# Arabidopsis thaliana CSY4 – Citrate synthase 4, mitochondrial

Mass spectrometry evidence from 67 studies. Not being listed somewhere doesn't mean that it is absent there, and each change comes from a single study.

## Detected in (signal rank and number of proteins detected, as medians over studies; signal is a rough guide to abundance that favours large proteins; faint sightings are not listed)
- cell suspension culture | #60 of 4800 (1 study)
- cultured cells | #170 of 3500 (3 studies, 93 to 370)
- root | #270 of 4800 (7 studies, 160 to 720)
- mature pollen | #250 of 3700 (1 study)
- leaf trichomes | #220 of 940 (1 study)
- seed | #310 of 1400 (3 studies, 230 to 650)
- leaf epidermis (Arabidopsis thaliana with Fusarium graminearum) | #540 of 3600 (1 study)
- whole plant | #640 of 4600 (5 studies, 290 to 980)
- seedling | #580 of 3800 (17 studies, middle half 460 to 680)
- seedling (Arabidopsis thaliana with Actinacidiphila cocklensis) | #580 of 2400 (1 study)
- seedling (Arabidopsis thaliana with Actinacidiphila bryophytorum) | #600 of 2400 (1 study)
- leaf | #640 of 2600 (14 studies, middle half 490 to 900)
- leaf epidermis | #770 of 3700 (1 study)
- dry seed | #700 of 2800 (1 study)
- rosette | #800 of 3100 (4 studies, 380 to 1200)
- shoot | #1100 of 4400 (5 studies, 620 to 2200)

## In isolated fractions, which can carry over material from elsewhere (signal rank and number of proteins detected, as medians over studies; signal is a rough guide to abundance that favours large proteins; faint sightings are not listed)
- cell suspension culture, soluble fraction | #52 of 6000 (1 study)
- pollen, mitochondria | #46 of 880 (1 study)
- hypocotyl, cytosol | #120 of 2900 (1 study)
- seed, monosomes | #310 of 6300 (1 study)
- cotyledon, soluble fraction | #230 of 1800 (1 study)
- seed, polysomes | #420 of 5300 (1 study)
- leaf, ammonium sulfate fraction | #340 of 1300 (1 study)
- leaf, thylakoid membranes | #300 of 1100 (1 study)
- chloroplasts | #720 of 3700 (1 study)
- inflorescence, nuclei-enriched extract | #960 of 3200 (1 study)

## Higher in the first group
- rosette leaves of hydroponically grown Arabidopsis thaliana Col-0 plants | iron deficiency vs control | 1.6x (n=4)
- rosette leaves of hydroponically grown Arabidopsis thaliana Col-0 plants | simultaneous copper and iron deficiency vs control | 1.8x (n=4)
- apoplastic cell wall-associated proteins extracted with CaCl2 from rosettes of Arabidopsis thaliana accession Col-0 | cold acclimation vs non-acclimated | 1.5x (n=4)
- seeds of Arabidopsis thaliana accession Cvi-0 vs seeds of Arabidopsis thaliana accession Col-0 | Cvi-0 vs Col-0, imbibed seeds, monosomal fraction | 2.1x (n=3)
- seedlings of Arabidopsis thaliana Col-0 | 150 mM NaCl for 2 days vs untreated, in Col-0 | 1.6x (n=3)
- whole Arabidopsis thaliana plants | var1-1 mutant vs wild type, under cold stress at 12 °C | 1.9x (n=3)
- shoots of 14-day-old Arabidopsis thaliana seedlings grown on MS Gelzan plates | proUBQ10::sfGFP-MfnG (OMY-producing) vs wild type | 1.6x (n=3)
- Arabidopsis thaliana plants | carbon starvation vs control with carbon, in atg7 knockout | 1.6x (n=4)
- Arabidopsis thaliana plants | nitrogen starvation vs control with nitrogen, in atg7 knockout | 1.5x (n=4)
- Arabidopsis thaliana plants | carbon starvation vs control with carbon, in atg8 nine-gene mutant | 1.6x (n=4)

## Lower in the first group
- Arabidopsis thaliana suspension cell cultures | phosphate vs phosphate-starved | 1.6x (n=4)
- seeds of Arabidopsis thaliana Col-0 | 48 h vs 26 h after imbibition | 1.9x (n=3)
- seeds of Arabidopsis thaliana Col-0 | 72 h vs 48 h after imbibition | 2.1x (n=3)

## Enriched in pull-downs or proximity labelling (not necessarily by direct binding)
- streptavidin pull-downs of mitochondria from Arabidopsis thaliana root cell cultures | MTF BirA mitochondrial pull-down vs wild-type control pull-down | 4.1x (n=3)
- mRACE affinity purifications from Arabidopsis thaliana root cultures | mRACE pull-down of MTF-labelled mitochondria vs wild-type negative control, root cultures | 4.4x (n=3)
- mRACE affinity purifications from seedlings of Arabidopsis thaliana | mRACE pull-down of MTF-labelled mitochondria vs wild-type negative control, seedlings | 2.5x (n=4)
- streptavidin pull-downs of biotinylated proteins from Arabidopsis thaliana seedlings | Turbo-FMT pull-down vs Turbo-YFP pull-down | 6.3x (n=3)